Mus musculus Gm49486, Galectin [E9QAC6]

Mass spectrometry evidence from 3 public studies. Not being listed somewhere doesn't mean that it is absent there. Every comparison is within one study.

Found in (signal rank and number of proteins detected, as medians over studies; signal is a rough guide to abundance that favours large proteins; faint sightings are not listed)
- mini-oocytes; rank 3200 of 6000 (1 study)

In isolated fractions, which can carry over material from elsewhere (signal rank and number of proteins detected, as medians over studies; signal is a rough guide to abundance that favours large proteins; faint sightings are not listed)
- striatum, synaptosomes; rank 2000 of 7800 (1 study)

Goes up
- 4F mini-oocytes (day 21) vs in vivo fully grown oocytes — oocyte-like cells (mini-oocytes) induced in culture from mouse embryonic stem cells vs fully grown oocytes collected from ovaries of mice — 2.1× (n=3)
- postnatal day 5 vs day 2 — oocytes isolated from mouse ovaries — 2.8× (n=6)